Polar metabolites and free fatty acids in plasma of 1-year-old wild-type rats

Blood plasma was collected from wild-type rats at one year of age, as controls for a transgenic model of amylin-driven diabetes. Metabolites were extracted by methanol precipitation, chemically derivatized and profiled by non-targeted gas chromatography–mass spectrometry, which favours small polar compounds such as sugars, organic acids, amino acids, free fatty acids and sterols.

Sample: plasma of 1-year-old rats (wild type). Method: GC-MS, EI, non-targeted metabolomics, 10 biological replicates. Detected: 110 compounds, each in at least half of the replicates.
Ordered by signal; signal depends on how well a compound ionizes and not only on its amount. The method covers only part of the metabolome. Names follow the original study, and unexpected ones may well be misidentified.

• Hexose
• Lactic acid
• 2,7-Anhydrosedoheptulose
• Urea
• Phosphoric acid
• Cholesterol
• MG 18:0
• Glycerol
• Palmitic acid
• Linoleic acid
• Stearic acid
• Oleic acid
• Glutamine
• 3-Hydroxybutyric acid
• Arachidonic acid or Eicosapentaenoic acid
• Alanine
• Citric acid or Isocitric acid
• Threonine
• Lysine
• MG 16:0
• Serine
• Glycine
• myo-Inositol
• 1,5-Anhydroglucitol
• Glutamic acid
• Valine
• Myristic acid or Pentadecanol [found in 9 of 10]
• Aspartic acid
• Tyrosine
• Phenylalanine
• Isoleucine
• Leucine
• beta-Sitosterol
• Campesterol
• Ornithine
• Tryptophan [found in 9 of 10]
• Methyl stearate
• Palmitoleic acid [found in 7 of 10]
• 2-Isopropylmalic acid
• Proline
• Docosahexaenoic acid
• Aminomalonic acid
• Pyruvic acid
• Glycerol 3-phosphate
• Malic acid
• Methionine
• Asparagine
• Ketohexose
• 2-Oxoglutaric acid
• Methyl palmitate
• alpha-Tocopherol
• Succinic acid
• Threonic acid
• Methyl linolenate [found in 9 of 10]
• Heptadecanoic acid or Octadecanol [found in 8 of 10]
• Sugar acid
• Hydroxyproline
• Glyceric acid
• Ethanolamine
• Pentitol
• 2-Hydroxybutyric acid
• Allantoin [found in 7 of 10]
• N-Methylglutamic acid
• Benzoic acid [found in 8 of 10]
• Uric acid [found in 9 of 10]
• Glycolic acid
• 5-Hydroxylysine [found in 8 of 10]
• Threitol or Erythritol
• 2-Oxo-4-methylvaleric acid or 2-Oxo-3-methylvaleric acid
• Phosphoethanolamine [found in 9 of 10]
• Tryptamine or Norepinephrine [found in 9 of 10]
• Cystine [found in 8 of 10]
• Indole-3-acetamide [found in 6 of 10]
• Fumaric acid
• Hydrocinnamic acid [found in 8 of 10]
• Arachidic acid [found in 9 of 10]
• Erythrose or Threose [found in 6 of 10]
• Deoxyhexose [found in 8 of 10]
• Malonic acid [found in 7 of 10]
• Nonadecanoic acid [found in 7 of 10]
• 2-Aminopimelic acid [found in 6 of 10]
• Uracil
• Disaccharide [found in 7 of 10]
• 2-Hydroxypyridine
• Aldopentose [found in 8 of 10]
• N-Acetylputrescine [found in 6 of 10]
• Erythronic acid [found in 5 of 10]
• Hexuronic acid
• Histidine [found in 5 of 10]
• Lauric acid [found in 7 of 10]
• 2-Ketoisovaleric acid [found in 8 of 10]
• Acetoacetic acid [found in 5 of 10]
• Lignoceric acid [found in 8 of 10]
• Glyoxylic acid [found in 8 of 10]
• 2-Aminobutyric acid [found in 9 of 10]
• Arginine [found in 8 of 10]
• Behenic acid [found in 8 of 10]
• 1-Methyltryptophan [found in 7 of 10]
• Methionine sulfoxide [found in 9 of 10]
• Pyrophosphate
• Methyl oleate [found in 5 of 10]
• beta-Alanine
• Hexose phosphate [found in 7 of 10]
• Pipecolic acid [found in 7 of 10]
• N-Acetyltryptophan [found in 8 of 10]
• Biuret [found in 6 of 10]
• Diethanolamine [found in 5 of 10]
• Pentonic acids [found in 5 of 10]
• Dopamine or 5-Hydroxylysine [found in 5 of 10]
• FA 9:0 [found in 5 of 10]

Hexose, mostly glucose in plasma, heads the list, followed by EDTA (probably from sample collection), lactic acid, 2,7-anhydrosedoheptulose and urea. Cholesterol and free fatty acids (palmitic, linoleic, stearic and oleic acids) come next. Glutamine and alanine lead the amino acids, as expected for circulating nitrogen carriers. Several names cover isomers that electron-ionization spectra cannot tell apart, so entries such as 'tryptamine or norepinephrine' are tentative.